Igfbp6, Insulin-like growth factor-binding protein 6 in Mus musculus [P47880]

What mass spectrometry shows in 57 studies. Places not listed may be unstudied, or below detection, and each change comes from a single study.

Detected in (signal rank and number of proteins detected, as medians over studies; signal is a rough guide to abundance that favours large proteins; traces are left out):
cerebrospinal fluid | rank 120 of 1500 (6 studies, 110 to 240)
ascites | rank 300 of 1500 (2 studies, 240 to 370)
calvaria | rank 610 of 4600 (1 study)
bronchoalveolar lavage fluid | rank 640 of 1900 (2 studies, 410 to 860)
urine | rank 580 of 1300 (2 studies, 84 to 1100)
blood plasma | rank 660 of 1400 (3 studies, 520 to 1300)
pelvis | rank 1500 of 6100 (1 study)
forearm bone | rank 1500 of 6400 (1 study)
sciatic nerve | rank 1600 of 6400 (5 studies, 920 to 2700)
Purkinje cells | rank 1200 of 2600 (1 study)
femur | rank 1900 of 6200 (1 study)
peripheral nerve | rank 1400 of 2900 (1 study)
thoracic aorta | rank 2600 of 7900 (1 study)
lung fibroblasts | rank 2500 of 7100 (1 study)
skin fibroblasts | rank 2200 of 5400 (1 study)
C2C12 myotubes | rank 2300 of 5300 (2 studies, 2300 to 2400)
cerebral cortex | rank 2700 of 6800 (2 studies)
subcutaneous white adipose tissue | rank 3200 of 6900 (2 studies, 3200 to 3300)
lung | rank 3100 of 6300 (7 studies, 990 to 5000)
splenic red pulp macrophages | rank 3300 of 6400 (1 study)
NIH-3T3 cells | rank 2900 of 4400 (2 studies, 2500 to 3300)
visceral adipose tissue | rank 3500 of 6400 (2 studies, 1400 to 5600)
brain | rank 4100 of 7900 (2 studies, 1800 to 6400)

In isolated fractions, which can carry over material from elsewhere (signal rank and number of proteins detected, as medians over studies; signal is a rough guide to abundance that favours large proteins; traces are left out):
dermal fibroblasts, culture medium | rank 120 of 1100 (2 studies, 110 to 130)
embryonic fibroblasts, culture medium | rank 220 of 2200 (2 studies, 190 to 240)
blood serum, VLDL | rank 270 of 960 (1 study)
MC38 cells, culture medium | rank 420 of 1800 (1 study)

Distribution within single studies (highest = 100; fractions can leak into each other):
sciatic nerve 100, dorsal root ganglion 27

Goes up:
low-quality vs standard-quality feeder layer, medium at 6 h — conditioned medium of lethally irradiated mouse 3T3-J2 fibroblast feeder cells — 8.5x (n=3)
low-quality vs standard-quality feeder layer, medium at 16 h — conditioned medium of lethally irradiated mouse 3T3-J2 fibroblast feeder cells — 8x (n=3)
activated vs naive — primary B cells from mouse lymph nodes — quantified only in Activated control (n=3)
insulin (10 nM, 6 h) vs untreated — conditioned serum-free medium of differentiated C2C12 myotubes — 1.5x (n=5)
sorafenib vs DMSO — C2C12 mouse myotubes — 1.8x (n=3)
valinomycin vs vehicle — mouse NIH-3T3 fibroblasts — 4.8x (n=3)
14-week-old vs 4-week-old females — sciatic nerve of C57BL/6J mice — 1.7x (n=3)
proximal tubule megalin deletion vs Cre-negative control, before cardiac arrest and CPR — 24 h urine collections from adult LRP2(fl/fl);apoE-Cre mice — 13x (n=2)

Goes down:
LPS (48 h) vs unchallenged, wild type mice — bronchoalveolar lavage fluid of mice — 3.3x
LPS (48 h) vs unchallenged, mannose receptor knockout mice — bronchoalveolar lavage fluid of mice — 6.5x
DSS colitis day 38 vs healthy — decellularized extracellular matrix of colon from mice — 3.6x (n=5)
DSS colitis day 80 vs healthy — decellularized extracellular matrix of colon from mice — 2.7x (n=5)
medium from Atg7 knockout adipocytes vs medium from wild type adipocytes, both on high-fat diet — medium conditioned for 24 h by gonadal white adipose tissue adipocytes from high-fat-diet-fed mice — 3.3x (n=4)
bleomycin-induced fibrosis at day 28 vs healthy day 0 — lung tissue of mice — 2.1x (n=4)
450 mOsm/l medium vs 350 mOsm/l control, both at 37 °C — quiescent primary lung fibroblasts from mice, grown to confluence in culture — 1.4x (n=2)
cycloheximide vs control — mouse NIH/3T3 fibroblasts — quantified only in Control (n=4)
spared nerve injury vs sham surgery, 14 days after — sciatic nerve of 4-week-old male mice — 1.8x (n=6)
high-fat diet vs control diet — visceral white adipose tissue of adult male C57BL/6 mice — 3.1x (n=6)